MTG1 (Mitochondrial GTPase 1) in Saccharomyces cerevisiae

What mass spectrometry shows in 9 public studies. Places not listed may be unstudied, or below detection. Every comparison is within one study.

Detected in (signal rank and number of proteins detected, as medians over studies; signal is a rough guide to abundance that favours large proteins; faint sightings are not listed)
• cultured cells | rank 2300 of 4200 (4 studies, 2100 to 2500)

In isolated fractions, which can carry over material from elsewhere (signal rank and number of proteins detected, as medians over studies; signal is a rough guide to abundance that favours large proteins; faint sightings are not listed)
• cultured cells, vacuolar membrane | rank 530 of 2600 (1 study)

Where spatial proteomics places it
• mitochondrion | yeast cells

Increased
• whole cells of Saccharomyces cerevisiae strain BY4741 | oleate vs glucose as carbon source | 2-fold (n=4)

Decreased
• mitochondria isolated from Saccharomyces cerevisiae YPH499 cells | 37 °C vs 23 °C in wild type | 2.4-fold (n=4)

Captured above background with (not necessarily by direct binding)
• anti-FLAG pull-downs from Saccharomyces cerevisiae cells | FLAG-tagged Jlp2 pull-down vs HA-tagged Jlp2 control | 5.4-fold (n=4)